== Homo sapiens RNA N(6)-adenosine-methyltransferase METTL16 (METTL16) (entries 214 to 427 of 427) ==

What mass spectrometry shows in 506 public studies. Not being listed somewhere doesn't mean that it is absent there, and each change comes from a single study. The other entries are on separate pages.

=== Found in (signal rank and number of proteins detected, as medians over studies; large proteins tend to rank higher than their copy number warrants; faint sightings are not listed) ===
  GAMG cells: rank 3800 of 7000 (2 studies, 3500 to 4000)
  SCC13 cells: rank 3000 of 4400 (1 study)
  Huh7 cells (Homo sapiens with MERS coronavirus): rank 3800 of 6900 (1 study)
  foreskin fibroblasts: rank 3900 of 7200 (1 study)
  A549-ACE2 cells (Homo sapiens with Severe acute respiratory syndrome coronavirus 2): rank 3500 of 5700 (3 studies, 2100 to 3600)
  NT2-D1 cells: rank 3200 of 4800 (1 study)
  A549-ACE2 cells: rank 3500 of 5700 (3 studies, 2200 to 3800)
  NB4 cells: rank 3600 of 6000 (1 study)
  A375R cells: rank 3500 of 5600 (1 study)
  microglia: rank 3900 of 7200 (1 study)
  UT-7 cells: rank 3500 of 5900 (1 study)
  glioblastoma cells: rank 3800 of 6800 (4 studies, 2500 to 6000)
  dentate gyrus: rank 3200 of 4900 (1 study)
  bone marrow plasma cells: rank 3600 of 5900 (1 study)
  MCF10A cells: rank 4000 of 7300 (4 studies, 3500 to 4600)
  MDA-MB-231 cells: rank 3800 of 6500 (12 studies, middle half 3200 to 4300)
  U-87 MG cells: rank 4200 of 7900 (2 studies, 3500 to 4800)
  HFFF-TERT fibroblasts (Homo sapiens with Human betaherpesvirus 5): rank 4100 of 7800 (1 study)
  HUVEC: rank 4300 of 8500 (3 studies, 4300 to 4700)
  HEK293T cells (Homo sapiens with Severe acute respiratory syndrome coronavirus 2): rank 3400 of 5200 (1 study)
  HMC3 cells: rank 4200 of 8100 (2 studies, 3900 to 4600)
  pancreatic neuroendocrine neoplasm: rank 3900 of 7000 (1 study)
  colorectal cancer organoids: rank 3800 of 6300 (2 studies, 3200 to 4300)
  CD4+ T cells: rank 4200 of 7700 (2 studies, 3500 to 4900)
  lung: rank 4700 of 9800 (2 studies, 4300 to 5000)
  OCI-AML5 cells: rank 3600 of 5900 (1 study)
  A431 cells: rank 4200 of 8000 (2 studies, 3800 to 4700)
  exocrine pancreas: rank 3900 of 6700 (1 study)
  ARPE-19 cells: rank 4400 of 8300 (1 study)
  EOL-1 cells: rank 3700 of 5900 (1 study)
  OCI-AML3 cells: rank 3500 of 5200 (2 studies, 2800 to 4100)
  Huh7 cells (Homo sapiens with SARS coronavirus): rank 3900 of 6500 (1 study)
  prostate cancer cells: rank 4700 of 9600 (1 study)
  iPSC-derived myoblasts: rank 3600 of 5700 (1 study)
  lentoid bodies: rank 4500 of 8700 (1 study)
  Flp-In 293 cells: rank 4200 of 7700 (1 study)
  differentiated neural progenitor cells: rank 3700 of 5900 (1 study)
  breast tumor: rank 3400 of 4900 (1 study)
  retinal pigment epithelium: rank 4100 of 7100 (1 study)
  soleus muscle: rank 3700 of 5800 (1 study)
  OVCAR-3 cells: rank 4500 of 8700 (2 studies, 4000 to 5100)
  293T cells: rank 4200 of 7600 (1 study)
  KG-1a cells: rank 3800 of 6000 (1 study)
  cultured adipocytes: rank 3800 of 6000 (1 study)
  A549-ACE2 cells (Homo sapiens with Severe acute respiratory syndrome-related coronavirus): rank 3700 of 5700 (1 study)
  293T cells (Homo sapiens with Severe acute respiratory syndrome coronavirus 2): rank 4300 of 7600 (1 study)
  LNCaP AI cells: rank 4000 of 6700 (1 study)
  kidney tubular epithelial cells: rank 4800 of 9200 (1 study)
  LPS141 cells: rank 4500 of 8200 (1 study)
  glioma stem cells: rank 4600 of 8500 (2 studies, 4100 to 5100)
  adrenal gland: rank 3900 of 6300 (1 study)
  renal proximal tubular epithelial cells (Homo sapiens with BK polyomavirus): rank 4300 of 7500 (1 study)
  KM12L4a cells: rank 3700 of 5600 (1 study)
  1BR3-hTERT cells: rank 4300 of 7400 (1 study)
  U937 cells: rank 4200 of 6800 (2 studies, 3700 to 4600)
  lung adenocarcinoma cells: rank 4200 of 7100 (2 studies, 3100 to 5400)
  ML-2 cells: rank 3800 of 5800 (1 study)
  kidney endothelial cells: rank 4700 of 8500 (1 study)
  brain endothelial cells: rank 4700 of 8500 (1 study)
  ovarian tumor: rank 4800 of 8900 (1 study)
  EBC-1 cells: rank 4300 of 7100 (1 study)
  mesangial cells: rank 4200 of 6800 (1 study)
  K029A cells: rank 4200 of 6600 (1 study)
  kidney cortex: rank 4000 of 6200 (1 study)
  HPAC cells: rank 4000 of 6100 (1 study)
  SK-MEL-147 cells: rank 4600 of 8000 (1 study)
  Hep3B2.1-7 cells: rank 4200 of 6600 (1 study)
  tumor pericytes: rank 3900 of 5600 (1 study)
  osteosarcoma cells: rank 4400 of 7100 (1 study)
  HEL92.1.7 cells: rank 4000 of 5800 (1 study)
  hTERT RPE-1 cells: rank 4400 of 7100 (3 studies, 1200 to 5400)
  NCI-H2030 cells: rank 4100 of 6200 (1 study)
  iPSC-derived astrocytes (Homo sapiens with JC polyomavirus): rank 4500 of 7600 (1 study)
  renal proximal tubular epithelial cells: rank 4500 of 7500 (1 study)
  HEK293 Flp-In cells: rank 4800 of 8400 (1 study)
  lung endothelial cells: rank 4800 of 8500 (1 study)
  LS174T cells: rank 4100 of 6000 (1 study)
  aortic endothelial cells: rank 4900 of 8600 (1 study)
  ME-1 cells: rank 4000 of 5800 (1 study)
  T-REx-293 cells: rank 4400 of 7100 (2 studies, 3500 to 5400)
  COR-L24 cells: rank 4900 of 8500 (1 study)
  MFM223 and MDA-MB-231 cells: rank 4400 of 6900 (1 study)
  gastric cancer cell lines: rank 4600 of 7500 (1 study)
  HFFF-TERT fibroblasts: rank 4400 of 6900 (2 studies, 3200 to 5600)
  skin organoid epidermis: rank 4500 of 7100 (1 study)
  KG-1 cells: rank 4200 of 6000 (1 study)
  QBI-293 cells: rank 4500 of 7000 (1 study)
  enteroids: rank 4300 of 6300 (1 study)
  Merkel cell carcinoma xenograft tumor (Homo sapiens with Mus musculus): rank 5600 of 11000 (1 study)
  HFFF-TERT fibroblasts (Homo sapiens with human cytomegalovirus): rank 4600 of 7300 (1 study)
  giant cell tumor of bone cells: rank 4500 of 7000 (1 study)
  NCI-H1568 cells: rank 4600 of 7200 (1 study)
  cardiac endothelial cells: rank 5000 of 8400 (1 study)
  mesenchymal stem cells: rank 4700 of 7500 (1 study)
  liver endothelial cells: rank 5000 of 8400 (1 study)
  LX-2 cells: rank 4700 of 7300 (2 studies, 4400 to 5000)
  OV231 cells: rank 4600 of 7200 (1 study)
  Huh7 cells (Homo sapiens with Severe acute respiratory syndrome coronavirus 2): rank 4800 of 7600 (1 study)
  skin fibroblasts: rank 4800 of 7300 (2 studies, 3700 to 5800)
  iPSC-derived dopaminergic neurons: rank 5200 of 8800 (1 study)
  SW1463 cells: rank 5200 of 8600 (1 study)
  Calu-3 cells (Homo sapiens with Severe acute respiratory syndrome coronavirus 2): rank 4900 of 7400 (1 study)
  MelJuSo cells: rank 4600 of 6700 (1 study)
  blood outgrowth endothelial cells: rank 5200 of 8300 (1 study)
  synovial membrane: rank 4800 of 7000 (1 study)
  LM2 cells: rank 5000 of 7400 (1 study)
  Calu-3 cells: rank 5000 of 7400 (1 study)
  BE(2)-C cells: rank 5100 of 7400 (1 study)
  valve interstitial cells: rank 5200 of 7600 (1 study)
  TT cells: rank 5500 of 8100 (1 study)
  head and neck squamous cell carcinoma tumor: rank 6300 of 9200 (1 study)
  colorectal tumor: rank 6600 of 10000 (1 study)

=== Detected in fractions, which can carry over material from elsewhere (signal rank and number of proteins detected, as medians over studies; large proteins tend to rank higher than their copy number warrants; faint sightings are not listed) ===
  SiHa cells, cytoplasm: rank 510 of 2200 (1 study)

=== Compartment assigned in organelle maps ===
  nucleus: NCI-H1975 cells, NCI-H2009 cells, SGBS preadipocytes, CFBE41o- cells
  high-density nucleosol, including ribosome: HCC827 cells, MCF7 cells, NCI-H322 cells, U251 cells

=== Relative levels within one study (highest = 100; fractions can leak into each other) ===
  embryoid bodies 100, induced pluripotent stem cells 96, foreskin fibroblasts 37
  induced pluripotent stem cells 100, HT-29 cells 67, RKO cells 57
  SU.86.86 cells 100, KYSE-270 cells 64, COR-L24 cells 38, TT cells 21
  Jurkat cells 100, HEK293T cells 58, CAL-33 cells 57, SK-N-AS cells 27
  vertebra 100, skull 54, pelvis 48
  HCT116 cells 100, HEK293T cells 94, U2OS cells 48, RPE1 cells 47
  HuH-6 cells 100, HuH-1 cells 99, Hep3B cells 88, PH5CH hepatocytes 85, down to SNU-182 cells 20
  NCI-H1975 cells 100, Jurkat cells 93, BLM cells 60, MCF7 cells 55, down to SK-MEL-2 cells 34
  Huh-6 cells 100, HuH-1 cells 100, PH5CM-LTb1 cells 99, Hep3B cells 88, down to SNU-182 cells 20

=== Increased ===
  alpha variant SARS-CoV-2 (7 days) vs not infected, in human Calu-3 lung adenocarcinoma cells: 1.5-fold (n=3)
  HA-tagged Orf9b expression vs mock, in wild-type cells, in human HEK293 cells grown on galactose medium: quantified only in WT Orf9b (n=4)
  25 µM mitragynine (24 h) vs DMSO vehicle, in human HT-29 colorectal adenocarcinoma cells: 1.8-fold (n=5)
  50 µM mitragynine (24 h) vs DMSO vehicle, in human HT-29 colorectal adenocarcinoma cells: 1.7-fold (n=5)
  iPSC 201B7 vs parental dermal fibroblasts, in human induced pluripotent stem cells 201B7 vs human dermal fibroblasts HDF1388 in culture: 3.6-fold (n=3)
  chronic BRAF-inhibitor resistant vs parental, both DMSO-treated, in human K029A melanoma cells: 1.3-fold (n=3)
  TA shRNA knockdown vs wild type (10 days), in human MKL-1 Merkel cell carcinoma cells: 1.7-fold (n=3)
  radioresistant OE33R vs parental radiosensitive OE33P, in human OE33 oesophageal adenocarcinoma cells: 1.9-fold (n=4)
  MZ1-resistant vs parental, in human SUM159 breast cancer cells: 1.6-fold (n=4)
  SW620 vs SW480 cells, in human SW620 colorectal adenocarcinoma cells vs human SW480 colorectal adenocarcinoma cells: 1.5-fold (n=3)
  Pladienolide B (1.5 nM, 48 h) vs untreated, in human SW620 colorectal adenocarcinoma cells: 1.4-fold (n=3)

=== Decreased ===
  22Rv1 prostate cancer cells vs benign RWPE-1 cells, both in MEM, in human 22Rv1 prostate cancer cells vs human RWPE-1 benign prostate epithelial cells: 1.9-fold (n=3)
  EBV infection (4 days) vs uninfected, in primary B cells isolated from human peripheral blood and cultured: 1.4-fold (n=3)
  EBV infection (7 days) vs uninfected, in primary B cells isolated from human peripheral blood and cultured: 1.5-fold (n=3)
  EBV infection (14 days) vs uninfected, in primary B cells isolated from human peripheral blood and cultured: 1.6-fold (n=3)
  EBV infection (28 days) vs uninfected, in primary B cells isolated from human peripheral blood and cultured: 1.4-fold (n=3)
  24 h after induction vs uninduced, both DMSO vehicle, in chromatin fraction of human BLaER1 cells: 1.7-fold (n=3)
  96 h after BCR stimulation vs before stimulation, in primary chronic lymphocytic leukemia B cells from peripheral blood of patients, cultured ex vivo: 1.6-fold (n=6)
  cortical organoids (IDMA medium) vs undifferentiated iPSCs, in 10-week cortical organoids differentiated from human induced pluripotent stem cells vs human induced pluripotent stem cells (UCLiOO017-A-1 line): 4.8-fold (n=3)
  cortical organoids (BrainPhys medium) vs undifferentiated iPSCs, in 10-week cortical organoids differentiated from human induced pluripotent stem cells vs human induced pluripotent stem cells (UCLiOO017-A-1 line): 6.2-fold (n=3)
  neoplastic parenchyma vs histologically healthy acinar parenchyma, in microdissected parenchymal regions of pancreas from pancreatic ductal adenocarcinoma patients: 2.9-fold (n=9)
  YRDC knockdown vs control knockdown, both in high threonine medium, in human GSC456 glioblastoma stem cells: 1.4-fold (n=4)
  gefitinib-resistant HCC827/GR vs parental HCC827, in human HCC827 lung adenocarcinoma cells: 2.2-fold (n=3)
  14 days on 3D PDMS scaffolds vs day 0, in CD34-positive hematopoietic stem cells from mobilized peripheral blood of healthy donors, expanded in vitro: 1.6-fold (n=4)
  induced hepatocytes vs iPSCs, both control, in induced hepatocytes differentiated from human iPSCs in culture vs human induced pluripotent stem cells: 2.1-fold (n=5)
  Ngn2-induced neurons (18 days) vs hiPSCs, in human hiPSC-derived Ngn2-induced neurons vs human hiPSCs: 2.8-fold (n=2)
  day 8 vs day 0 of neuronal differentiation, in H9 human embryonic stem cells differentiating into induced neurons by NGN2 induction: 1.3-fold (n=2)
  day 10 vs day 0 of neuronal differentiation, in H9 human embryonic stem cells differentiating into induced neurons by NGN2 induction: 1.4-fold (n=2)
  day 7 of neuronal induction vs undifferentiated iPSCs, in human iPSC-derived cells carrying doxycycline-inducible NGN2, cultured feeder-free: 1.6-fold (n=3)
  day 60 vs day 5 of maturation, wild type, in human iPSC-derived cardiomyocytes: 12-fold (n=3)
  day 60 vs day 5 of maturation, cTnC D65A mutant, in human iPSC-derived cardiomyocytes: 14-fold (n=3)
  day 17 of differentiation vs day 0, in human induced pluripotent stem cells differentiated into keratinocytes in culture: 1.9-fold (n=5)
  day 7 of neuronal differentiation vs undifferentiated iPSCs, in human KOLF2.1J iPSCs differentiated into neurons in culture: 3.9-fold (n=5)
  day 10 of neuronal differentiation vs undifferentiated iPSCs, in human KOLF2.1J iPSCs differentiated into neurons in culture: 7-fold (n=5)
  day 14 of neuronal differentiation vs undifferentiated iPSCs, in human KOLF2.1J iPSCs differentiated into neurons in culture: 7.5-fold (n=5)
  day 21 of neuronal differentiation vs undifferentiated iPSCs, in human KOLF2.1J iPSCs differentiated into neurons in culture: 8.4-fold (n=5)
  day 28 of neuronal differentiation vs undifferentiated iPSCs, in human KOLF2.1J iPSCs differentiated into neurons in culture: 7-fold (n=5)
  day 5 vs day 0 of doxycycline-induced NGN3 differentiation, in human NGN3-inducible iPSC-derived neurons (NGN3m line) differentiated in culture: 1.9-fold (n=3)
  day 5 vs day 3 of doxycycline-induced NGN3 differentiation, in human NGN3-inducible iPSC-derived neurons (NGN3m line) differentiated in culture: 1.7-fold (n=3)
  day 7 of differentiation vs day 0 iPSCs, in human Ff-I01 iPSCs differentiated into hepatocyte-like cells in 2D culture: 1.3-fold (n=3)
  day 9 of differentiation vs day 0 iPSCs, in human Ff-I01 iPSCs differentiated into hepatocyte-like cells in 2D culture: 1.5-fold (n=3)
  day 11 of differentiation vs day 0 iPSCs, in human Ff-I01 iPSCs differentiated into hepatocyte-like cells in 2D culture: 1.6-fold (n=3)
  day 13 of differentiation vs day 0 iPSCs, in human Ff-I01 iPSCs differentiated into hepatocyte-like cells in 2D culture: 2.5-fold (n=3); this study has 2 more such comparisons
  10 nM R1881 vs ethanol vehicle, in human LNCaP cells grown in charcoal-stripped serum medium: 1.5-fold (n=3)
  co-culture with neural progenitor cells vs spheroids alone, in human MCF-7 breast cancer cells FACS-sorted from 3D spheroids: 1.5-fold (n=4)
  long-term estrogen-deprived (LTED) vs parental, both serum-starved and unstimulated, in human MCF7 breast cancer cells: 1.5-fold (n=3)
  long-term estrogen deprivation vs parental regular medium, in human MCF7 breast cancer cells: 1.6-fold (n=3)
  palbociclib (7 days) vs DMSO, in serum-containing medium, in human MDA-MB-231 breast cancer cells: 2.3-fold (n=2)
  palbociclib (7 days) vs DMSO, serum-free medium for the last 24 h, in human MDA-MB-231 breast cancer cells: 2-fold (n=3)
  PC3 prostate cancer cells vs benign RWPE-1 cells, both in MEM, in human PC3 prostate cancer cells vs human RWPE-1 benign prostate epithelial cells: 1.7-fold (n=3)
  palbociclib 6 days vs 2 days, in human RPE1 cells arrested in G1 with palbociclib: 1.3-fold (n=3)
  palbociclib alone (enlarged) vs palbociclib plus Torin1 for 6 days, in human RPE1 cells arrested in G1 with palbociclib: 1.3-fold (n=3)
  10 µM TBBPA vs DMSO (8 days), in in vitro differentiated human SGBS adipocytes: 1.5-fold (n=4)
  2 days after wounding vs 1 day after wounding, in full-thickness skin biopsies from leg wounds of healthy older adults: 2-fold (n=14)
  7 days after wounding vs 1 day after wounding, in full-thickness skin biopsies from leg wounds of healthy older adults: 3-fold (n=14)
  500 nM decitabine vs untreated, in human SKOV3-IP1 ovarian cancer cells: 1.8-fold (n=3)
  FB23-2 (8 µM, 24 h) vs DMSO, in patient-derived SU-DIPGXIII diffuse midline glioma cells: quantified only in DMSO control (n=3)
  2% DMSO vs N2B27 medium without DMSO, in human naive pluripotent stem cells differentiated in 2D culture toward trophectoderm: 1.6-fold
  reconditioning with whole blood vs decellularized, in tissue-engineered human veins: 1.9-fold (n=15)
  aging vs control, in human WI-38 fibroblast cells: 1.9-fold

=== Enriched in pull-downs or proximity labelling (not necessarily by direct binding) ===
  modified AMANZI A RNA pull-down vs sense control RNA pull-down, in RNA pull-downs from nuclear extract of human cultured cells: 2.4-fold (n=3)
  unmodified AMANZI A RNA pull-down vs sense control RNA pull-down, in RNA pull-downs from nuclear extract of human cultured cells: 3.7-fold (n=3)
  AMANZI G RNA pull-down vs sense control RNA pull-down, in RNA pull-downs from nuclear extract of human cultured cells: 2.1-fold (n=3)
  BirA*-METTL16 (N-terminal) pull-down vs NLS-BirA*, in streptavidin BioID pull-downs from human HEK293 T-REx Flp-In cells: 7100-fold (n=3)
  One-STrEP-LGP2 pull-down vs One-STrEP-Cherry pull-down, in Strep-tag pull-downs from human HEK293 cells: quantified only in LGP2 bait (n=3)
  BirA*Flag-tLT330 pull-down vs BirA*Flag alone, in streptavidin pull-downs from human HEK293 cells: 73-fold (n=3)
  Flag-YTHDC1 pull-down vs empty vector pull-down, in anti-FLAG pull-downs from human HEK293T cells: 4.5-fold (n=3)
  EV RNA-tagged pull-down vs control, 5 h co-incubation, in RNA-binding protein pull-downs from human Jurkat T cells co-incubated with EVs from RBE cells: 7-fold (n=3)

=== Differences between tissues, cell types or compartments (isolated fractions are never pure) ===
  fibroblasts vs iPSCs, in Homo sapiens: 2.5-fold lower (n=3)
  foreskin fibroblasts vs H9 embryonic stem cells, in Homo sapiens: 1.5-fold lower (n=3)
  foreskin fibroblasts vs HS980 embryonic stem cells, in Homo sapiens: 1.3-fold lower (n=3)
  HT-29 cells vs iPSCs, in Homo sapiens: 1.5-fold lower (n=3)
  hSYN1::dTomato+ neurons vs SOX2::EGFP+ progenitors at day 40, in Homo sapiens: 1.4-fold lower (n=3)
  hSYN1::dTomato+ neurons vs SOX2::EGFP+ progenitors at day 60, in Homo sapiens: 1.4-fold lower (n=3)
  RKO cells vs iPSCs, in Homo sapiens: 1.7-fold lower (n=3)
  skull vs vertebra, in Homo sapiens: 1.5-fold lower (n=15)

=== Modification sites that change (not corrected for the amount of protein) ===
  S329 phosphorylation (Q86W50): 10% serum (10 min) vs untreated, in human BT-474 cells: 2-fold lower (n=4)
  S329 phosphorylation (Q86W50): 10% serum (10 min) vs untreated, in human cardiac myocytes (HCM) in culture: 2.2-fold lower (n=4)
  S329 phosphorylation (Q86W50): 10% serum (10 min) vs untreated, in human ML-1 cells: 2-fold lower (n=4)
  S329 phosphorylation (Q86W50): vvDD-IL2 vaccinia virus infection vs mock, in human PANC-1 pancreatic carcinoma cells: 2-fold lower (n=4)
  S329 phosphorylation (Q86W50): 2 µM rosiglitazone vs solvent control, in differentiated human SGBS adipocytes at day 12: 3-fold lower (n=4)
  S419 phosphorylation (Q86W50): CT45 siRNA vs control siRNA, carboplatin, in human 59M ovarian cancer cells: quantified only in siCtrl carboplatin (n=4)
  S419 phosphorylation (Q86W50): MRTX1257 (24 h) vs DMSO, in human NCI-H358 lung cancer cells: 1.3-fold higher (n=4)
  S419 phosphorylation (Q86W50): MRTX1257 (24 h) vs DMSO, in human MIA PaCa-2 pancreatic cancer cells: 3.2-fold higher (n=4)
  S419 phosphorylation (Q86W50): vvDD-IL2 vaccinia virus infection vs mock, in human PANC-1 pancreatic carcinoma cells: 2.6-fold higher (n=4)
  S419 phosphorylation (Q86W50): MRTX1257 (24 h) vs DMSO, in human SW837 colorectal cancer cells: 1.3-fold higher (n=4)
  S419 phosphorylation (Q86W50): TNF (3 h) vs DMSO vehicle, in human U937 cells (control clones): 4.1-fold higher (n=7)
  S419 phosphorylation (Q86W50): TNF plus Smac mimetic plus IDN-6556 vs TNF plus Smac mimetic (3 h), in human U937 cells (control clones): 4.9-fold lower (n=7)
  S43 phosphorylation (Q86W50): 30 min anti-IgM stimulation vs unstimulated, both with DMSO solvent, in human BL-2 Burkitt lymphoma cells: 1.6-fold higher (n=2)
  S455 phosphorylation (Q86W50): vvDD-IL2 vaccinia virus infection vs mock, in human PANC-1 pancreatic carcinoma cells: 1.5-fold higher (n=4)